== carB (carbamoyl-phosphate synthase (glutamine-hydrolyzing) large subunit) in Haloferax volcanii ==

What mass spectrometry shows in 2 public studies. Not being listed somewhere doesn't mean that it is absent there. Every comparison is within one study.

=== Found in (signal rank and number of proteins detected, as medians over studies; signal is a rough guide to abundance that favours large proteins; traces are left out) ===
  cultured cells	rank 490 of 2200 (1 study)

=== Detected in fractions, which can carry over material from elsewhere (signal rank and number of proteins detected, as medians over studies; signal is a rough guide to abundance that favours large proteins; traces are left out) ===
  cultured cells, soluble fraction	rank 200 of 2200 (1 study)
  cultured cells, membranes	rank 400 of 2200 (1 study)